# Homo sapiens MBD6, Methyl-CpG-binding domain protein 6

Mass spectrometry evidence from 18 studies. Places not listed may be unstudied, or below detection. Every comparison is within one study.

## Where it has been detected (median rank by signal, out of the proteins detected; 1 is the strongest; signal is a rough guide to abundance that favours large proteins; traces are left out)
• chorionic villi; rank 560 of 1500 (1 study)
• decidua; rank 1300 of 1900 (1 study)
• LPS141 cells; rank 3200 of 6600 (1 study)
• Flp-In T-REx 293 cells; rank 5600 of 8300 (1 study)
• D283 Med cells; rank 6600 of 9600 (1 study)

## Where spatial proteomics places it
• nucleus; U2OS cells, NCI-H1975 cells, NCI-H2009 cells, NCI-H727 cells

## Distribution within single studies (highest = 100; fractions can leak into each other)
• bone cancer cell lines 100, haematopoietic and lymphoid cancer cell lines 62, esophagus cancer cell lines 56, autonomic ganglia cancer cell lines 55, down to pleura cancer cell lines 28
• SUM185PE cells 100, HCC1599 cells 60, HCC1937 cells 56, BT-549 cells 54, down to MDA-MB-231 cells 40
• fractions of neural stem cells: nucleus 100, cytosol 1, whole 1

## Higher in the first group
• vemurafenib (24 h) vs untreated, in human A375 melanoma cells: 1.6x (n=3)
• large cell neuroendocrine carcinoma vs adenocarcinoma, in early-stage non-small cell lung cancer tumours: 1.3x (n=10)

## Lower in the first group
• MG132 vs DMSO in cysteine-free medium, in human HEK293T cells: 2.1x (n=4)
• differentiation for 10 days vs undifferentiated, wild type, in human SH-SY5Y neuroblastoma cells: 2x (n=3)

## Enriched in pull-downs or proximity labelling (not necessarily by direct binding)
• BirA*-GR pull-down vs BirA* alone, both with dexamethasone, in BioID streptavidin pull-downs of BirA*-GR from human Flp-In T-REx 293 cells vs streptavidin pull-downs of BirA* control from human Flp-In T-REx 293 cells: quantified only in GR Dex (n=2)
• PSMC2-BirA* pull-down vs BirA* alone, in streptavidin pull-downs from human HEK293T (Flp-In T-REx 293) cells with tetracycline-induced expression of the biotin ligase BirA*, grown with biotin: 7.4x (n=4)

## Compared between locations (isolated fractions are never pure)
• nucleus vs whole cell input, in human neural stem cells: 79x higher (n=4)
• nucleus vs cytosol, in human neural stem cells: 70x higher (n=4)

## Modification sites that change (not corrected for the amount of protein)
• S200 phosphorylation (Q96DN6): 30 min anti-IgM stimulation vs unstimulated, both with DMSO solvent, in human BL-2 Burkitt lymphoma cells: 1.4x lower (n=2)
• S211 phosphorylation (Q96DN6): 10% serum (10 min) vs untreated, in human HaCaT cells: 2.5x lower (n=4)
• S211 phosphorylation (Q96DN6): 10% serum (10 min) vs untreated, in human MIA PaCa-2 cells: 20x lower (n=4)
• T977 phosphorylation (Q96DN6): additional 10% serum (10 min) vs untreated, in human SU-DHL-4 cells: 33x higher (n=4)